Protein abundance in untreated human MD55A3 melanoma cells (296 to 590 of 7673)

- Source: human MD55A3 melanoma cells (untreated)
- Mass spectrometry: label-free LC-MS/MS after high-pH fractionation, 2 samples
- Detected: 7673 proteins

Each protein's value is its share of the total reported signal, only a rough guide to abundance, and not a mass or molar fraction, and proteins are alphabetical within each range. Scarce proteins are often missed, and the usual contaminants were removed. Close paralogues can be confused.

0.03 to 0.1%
- ACADM, Medium-chain specific acyl-CoA dehydrogenase, mitochondrial
- ACLY, ATP-citrate synthase
- ACO2, Aconitate hydratase, mitochondrial
- ACTR2, Actin-related protein 2
- ADAR, Double-stranded RNA-specific adenosine deaminase
- AHCY, Adenosylhomocysteinase
- AIMP1, Aminoacyl tRNA synthase complex-interacting multifunctional protein 1
- AKAP12, A-kinase anchor protein 12
- ALYREF, THO complex subunit 4
- ANXA11, Annexin A11
- AP3D1, AP-3 complex subunit delta-1
- APRT, Adenine phosphoribosyltransferase
- ARHGEF2, Rho guanine nucleotide exchange factor 2
- ARPC5, Actin-related protein 2/3 complex subunit 5
- ATP6V1A, V-type proton ATPase catalytic subunit A
- ATP6V1E1, V-type proton ATPase subunit E 1
- ATXN2L, Ataxin-2-like protein
- B4DLN1, cDNA FLJ60124, highly similar to Mitochondrial dicarboxylate carrier
- BCLAF1, Bcl-2-associated transcription factor 1
- BOLA2, BolA-like protein 2
- BPNT1, 3'(2'),5'-bisphosphate nucleotidase 1
- CAD, Multifunctional protein CAD
- CALR, Calreticulin
- CALU, Calumenin
- CAPRIN1, Caprin-1
- CAPZB, F-actin-capping protein subunit beta
- CAT, Catalase
- CAVIN1, Caveolae-associated protein 1
- CD44, CD44 antigen
- CDC37, Hsp90 co-chaperone Cdc37
- CHD4, Chromodomain-helicase-DNA-binding protein 4
- CIRBP, Cold-inducible RNA-binding protein
- CLIC4, Chloride intracellular channel protein 4
- CNP, 2',3'-cyclic-nucleotide 3'-phosphodiesterase
- COLGALT1, Procollagen galactosyltransferase 1
- COPA, Coatomer subunit alpha
- CORO1B, Coronin-1B
- COX5A, Cytochrome c oxidase subunit 5A, mitochondrial
- CSRP2, Cysteine and glycine-rich protein 2
- CSTB, Cystatin-B
- CTNNA1, Catenin alpha-1
- DBI, Acyl-CoA-binding protein
- DBNL, Drebrin-like protein
- DDX1, ATP-dependent RNA helicase DDX1
- DDX21, Nucleolar RNA helicase 2
- DDX46, Probable ATP-dependent RNA helicase DDX46
- DLD, Dihydrolipoyl dehydrogenase, mitochondrial
- DNAJA1, DnaJ homolog subfamily A member 1
- DSTN, Destrin
- EEF1B2, Elongation factor 1-beta
- EFHD2, EF-hand domain-containing protein D2
- EIF2S1, Eukaryotic translation initiation factor 2 subunit 1
- EIF2S3, Eukaryotic translation initiation factor 2 subunit 3
- EIF3B, Eukaryotic translation initiation factor 3 subunit B
- EIF3C/EIF3CL, Eukaryotic translation initiation factor 3 subunit C
- EIF3D, Eukaryotic translation initiation factor 3 subunit D
- EIF4B, Eukaryotic translation initiation factor 4B
- EIF4G1, Eukaryotic translation initiation factor 4 gamma 1
- EIF4H, Eukaryotic translation initiation factor 4H
- EIF5A/EIF5AL1, Eukaryotic translation initiation factor 5A-1
- EPB41L2, Band 4.1-like protein 2
- ETFB, Electron transfer flavoprotein subunit beta
- FABP5, Fatty acid-binding protein 5
- FBL, rRNA 2'-O-methyltransferase fibrillarin
- FLOT1, Flotillin-1
- G3BP1, Ras GTPase-activating protein-binding protein 1
- GANAB, Neutral alpha-glucosidase AB
- GARS1, Glycine--tRNA ligase
- GDI2, Rab GDP dissociation inhibitor beta
- GLO1, Lactoylglutathione lyase
- GLUD1, Glutamate dehydrogenase 1, mitochondrial
- GMPS, GMP synthase [glutamine-hydrolyzing]
- GNB1, Guanine nucleotide-binding protein G(I)/G(S)/G(T) subunit beta-1
- GNG12, Guanine nucleotide-binding protein G(I)/G(S)/G(O) subunit gamma-12
- GOT2, Aspartate aminotransferase, mitochondrial
- GPD2, Glycerol-3-phosphate dehydrogenase, mitochondrial
- GSN, Gelsolin
- GSPT1, Eukaryotic peptide chain release factor GTP-binding subunit ERF3A
- GTF2I, General transcription factor II-I
- H1-2, Histone H1.2
- H2AZ2/H2AZ1, Histone H2A.V
- H2BC17, Histone H2B type 1-O
- H3-7, Histone H3-7
- HDGF, Hepatoma-derived growth factor
- HMGA2, High mobility group protein HMGI-C
- HMGB2, High mobility group protein B2
- HNRNPA0, Heterogeneous nuclear ribonucleoprotein A0
- HNRNPAB, Heterogeneous nuclear ribonucleoprotein A/B
- HNRNPH3, Heterogeneous nuclear ribonucleoprotein H3
- HNRNPR, Heterogeneous nuclear ribonucleoprotein R
- HNRNPUL1, Heterogeneous nuclear ribonucleoprotein U-like protein 1
- HNRNPUL2, Heterogeneous nuclear ribonucleoprotein U-like protein 2
- IQGAP1, Ras GTPase-activating-like protein IQGAP1
- JPT2, Jupiter microtubule associated homolog 2
- KHDRBS1, KH domain-containing, RNA-binding, signal transduction-associated protein 1
- KPNB1, Importin subunit beta-1
- L1CAM, Neural cell adhesion molecule L1
- LAMB1, Laminin subunit beta-1
- LRPPRC, Leucine-rich PPR motif-containing protein, mitochondrial
- LRRC47, Leucine-rich repeat-containing protein 47
- LRRC59, Leucine-rich repeat-containing protein 59
- MACF1, Microtubule-actin cross-linking factor 1, isoforms 1/2/3/5
- MAGED2, Melanoma-associated antigen D2
- MAPRE1, Microtubule-associated protein RP/EB family member 1
- MAT2A, S-adenosylmethionine synthase isoform type-2
- MCM2, DNA replication licensing factor MCM2
- MCM3, DNA replication licensing factor MCM3
- MCM4, DNA replication licensing factor MCM4
- MCM6, DNA replication licensing factor MCM6
- MTPN, Myotrophin
- MVP, Major vault protein
- MYOF, Myoferlin
- NAP1L1, Nucleosome assembly protein 1-like 1
- NOP2, 28S rRNA (cytosine(4447)-C(5))-methyltransferase
- NOP56, Nucleolar protein 56
- NOP58, Nucleolar protein 58
- NSUN2, RNA cytosine C(5)-methyltransferase NSUN2
- PABPC4, Polyadenylate-binding protein 4
- PAICS, Bifunctional phosphoribosylaminoimidazole carboxylase/phosphoribosylaminoimidazole succinocarboxamide synthetase
- PCBP2, Poly(rC)-binding protein 2
- PCNA, Proliferating cell nuclear antigen
- PDCD5, Programmed cell death protein 5
- PEBP1, Phosphatidylethanolamine-binding protein 1
- PFN2, Profilin
- PGD, 6-phosphogluconate dehydrogenase, decarboxylating
- PLIN3, Perilipin-3
- PPM1G, Protein phosphatase 1G
- PPP1R18, Phostensin
- PPP2R1A, Serine/threonine-protein phosphatase 2A 65 kDa regulatory subunit A alpha isoform
- PPT1, Palmitoyl-protein thioesterase 1
- PRKAR1A, cAMP-dependent protein kinase type I-alpha regulatory subunit
- PRRC2C, Protein PRRC2C
- PSMA2, Proteasome subunit alpha type-2
- PSMA5, Proteasome subunit alpha type-5
- PSMA6, Proteasome subunit alpha type-6
- PSMB6, Proteasome subunit beta type-6
- PSMC3, 26S proteasome regulatory subunit 6A
- PSMC4, 26S proteasome regulatory subunit 6B
- PSMC6, 26S proteasome regulatory subunit 10B
- PSMD4, 26S proteasome non-ATPase regulatory subunit 4
- PTBP1, Polypyrimidine tract-binding protein 1
- PTGES3, Prostaglandin E synthase 3
- PYCR1, Pyrroline-5-carboxylate reductase 1, mitochondrial
- PYCR2, Pyrroline-5-carboxylate reductase 2
- QKI, KH domain-containing RNA-binding protein QKI
- RALY, RNA-binding protein Raly
- RANBP1, Ran-specific GTPase-activating protein
- RANBP2, E3 SUMO-protein ligase RanBP2
- RBBP7, Histone-binding protein RBBP7
- RBM14, RNA-binding protein 14
- RBM4, RNA-binding protein 4
- RBM8A, RNA-binding protein 8A
- RDX, Radixin
- RHOA, Transforming protein RhoA
- RNH1, Ribonuclease inhibitor
- ROCK2, Rho-associated protein kinase 2
- RPL23A, Large ribosomal subunit protein uL23
- RPL27, Large ribosomal subunit protein eL27
- RPL27A, Large ribosomal subunit protein uL15
- RPL35A, Large ribosomal subunit protein eL33
- RPL36A, Large ribosomal subunit protein eL42
- RPL37A, Large ribosomal subunit protein eL43
- RPLP1, Large ribosomal subunit protein P1
- RPLP2, Large ribosomal subunit protein P2
- RPN1, Dolichyl-diphosphooligosaccharide--protein glycosyltransferase subunit 1
- RPS12, Small ribosomal subunit protein eS12
- RPS15A, Small ribosomal subunit protein uS8
- RPS23, Small ribosomal subunit protein uS12
- RPS24, Small ribosomal subunit protein eS24
- RPS26, Small ribosomal subunit protein eS26
- RPS27, Small ribosomal subunit protein eS27
- RSL1D1, Ribosomal L1 domain-containing protein 1
- S100A11, Protein S100-A11
- S100A13, Protein S100-A13
- SAFB, Scaffold attachment factor B1
- SARNP, SAP domain-containing ribonucleoprotein
- SART3, Spliceosome associated factor 3, U4/U6 recycling protein
- SCRN1, Secernin-1
- SEPTIN11, Septin-11
- SF1, Splicing factor 1
- SF3A1, Splicing factor 3A subunit 1
- SF3B1, Splicing factor 3B subunit 1
- SLC25A5, ADP/ATP translocase 2
- SMC1A, Structural maintenance of chromosomes protein 1A
- SMC3, Structural maintenance of chromosomes protein 3
- SMCHD1, Structural maintenance of chromosomes flexible hinge domain-containing protein 1
- SNRNP70, U1 small nuclear ribonucleoprotein 70 kDa
- SNRPD3, Small nuclear ribonucleoprotein Sm D3
- SNX3, Sorting nexin-3
- SRP14, Signal recognition particle 14 kDa protein
- SRRM2, Serine/arginine repetitive matrix protein 2
- SRRT, Serrate RNA effector molecule homolog
- SRSF1, Serine/arginine-rich splicing factor 1
- SRSF2, Serine/arginine-rich splicing factor 2
- SRSF4, Serine/arginine-rich splicing factor 4
- SRSF6, Serine/arginine-rich splicing factor 6
- SRSF7, Serine/arginine-rich splicing factor 7
- SSB, Lupus La protein
- SSBP1, Single-stranded DNA-binding protein, mitochondrial
- ST13/ST13P5, Hsc70-interacting protein
- STRAP, Serine-threonine kinase receptor-associated protein
- SUPT16H, FACT complex subunit SPT16
- TBCB, Tubulin-folding cofactor B
- TCEA1, Transcription elongation factor A protein 1
- THRAP3, Thyroid hormone receptor-associated protein 3
- TMPO, Lamina-associated polypeptide 2, isoform alpha
- TNS3, Tensin-3
- TOP1, DNA topoisomerase 1
- TOR1AIP1, Torsin-1A-interacting protein 1
- TPM1, Tropomyosin 1 (Alpha), isoform CRA_m
- TPM2, Beta tropomyosin isoform
- TPT1, Translationally-controlled tumor protein
- TRAP1, Heat shock protein 75 kDa, mitochondrial
- TUBB3, Tubulin beta-3 chain
- TXLNA, Alpha-taxilin
- TXNDC5, Thioredoxin domain-containing protein 5
- TXNRD1, Thioredoxin reductase 1, cytoplasmic
- UBE2V1, Ubiquitin-conjugating enzyme E2 variant 1
- UPF1, Regulator of nonsense transcripts 1
- VASP, Vasodilator-stimulated phosphoprotein
- VDAC2, Non-selective voltage-gated ion channel VDAC2
- WARS1, Tryptophan--tRNA ligase, cytoplasmic
- WDR1, WD repeat-containing protein 1
- YBX1, Y-box-binding protein 1

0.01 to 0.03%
- ABCF1, ATP-binding cassette sub-family F member 1
- ACAT1, Acetyl-CoA acetyltransferase, mitochondrial
- ACIN1, Apoptotic chromatin condensation inducer in the nucleus
- ACOT7, Cytosolic acyl coenzyme A thioester hydrolase
- ACTR3, Actin-related protein 3
- AFG3L2, Mitochondrial inner membrane m-AAA protease component AFG3L2
- AKR1B1, Aldo-keto reductase family 1 member B1
- ALDH18A1, Delta-1-pyrroline-5-carboxylate synthase
- ALDH1A3, Retinaldehyde dehydrogenase 3
- ANXA4, Annexin A4
- BUB3, Mitotic checkpoint protein BUB3
- CANX, Calnexin
- CEP170, Centrosomal protein of 170 kDa
- CHTOP, Chromatin target of PRMT1 protein
- CMPK1, UMP-CMP kinase
- CRK, Adapter molecule crk
- CSTF1, Cleavage stimulation factor subunit 1
- CTPS1, CTP synthase 1
- CTSD, Cathepsin D
- DNAJB1, DnaJ homolog subfamily B member 1
- DNAJB11, DnaJ homolog subfamily B member 11
- DNAJC8, DnaJ homolog subfamily C member 8
- DNMT1, DNA (cytosine-5)-methyltransferase 1
- EIF2S2, Eukaryotic translation initiation factor 2 subunit 2
- EIF4G2, Eukaryotic translation initiation factor 4 gamma 2
- FEN1, Flap endonuclease 1
- FUBP3, Far upstream element-binding protein 3
- GLG1, Golgi apparatus protein 1
- GSR, Glutathione reductase, mitochondrial
- GSS, Glutathione synthetase
- H2AC6, Histone H2A type 1-C
- HLA-A, HLA class I histocompatibility antigen, A alpha chain
- HSD17B4, Peroxisomal multifunctional enzyme type 2
- KITLG, Kit ligand
- KTN1, Kinectin
- LAP3, Cytosol aminopeptidase
- MBNL1, Muscleblind-like protein 1
- MICALL2, MICAL-like protein 2
- MTA2, Metastasis-associated protein MTA2
- MTAP, S-methyl-5'-thioadenosine phosphorylase
- NAA10, N-alpha-acetyltransferase 10
- PCMT1, Protein-L-isoaspartate(D-aspartate) O-methyltransferase
- PDCD6IP, Programmed cell death 6-interacting protein
- PEG10, Retrotransposon-derived protein PEG10
- PLOD3, Multifunctional procollagen lysine hydroxylase and glycosyltransferase LH3
- PNPT1, Polyribonucleotide nucleotidyltransferase 1, mitochondrial
- PRPF19, Pre-mRNA-processing factor 19
- PRPF3, U4/U6 small nuclear ribonucleoprotein Prp3
- PRPF6, Pre-mRNA-processing factor 6
- PSAP, Prosaposin
- PSMA3, Proteasome subunit alpha type-3
- PSMC1, 26S proteasome regulatory subunit 4
- PSPC1, Paraspeckle component 1
- PUF60, Poly(U)-binding-splicing factor PUF60
- PXN, Paxillin
- RAC1, Ras-related C3 botulinum toxin substrate 1
- RACK1, Small ribosomal subunit protein RACK1
- RPS29, Small ribosomal subunit protein uS14
- SAE1, SUMO-activating enzyme subunit 1
- SDHA, Succinate dehydrogenase [ubiquinone] flavoprotein subunit, mitochondrial
- SF3A3, Splicing factor 3A subunit 3
- SGTA, Small glutamine-rich tetratricopeptide repeat-containing protein alpha
- SMARCA4, SWI/SNF-related matrix-associated actin-dependent regulator of chromatin subfamily A member 4
- SRI, Sorcin
- TARDBP, TAR DNA-binding protein 43
- TARS1, Threonine--tRNA ligase 1, cytoplasmic
- TUBB8/TUBB8B, Tubulin beta-8 chain
- UBE2N, Ubiquitin-conjugating enzyme E2 N
- UBQLN1, Ubiquilin-1
- UTRN, Utrophin
- YWHAH, 14-3-3 protein eta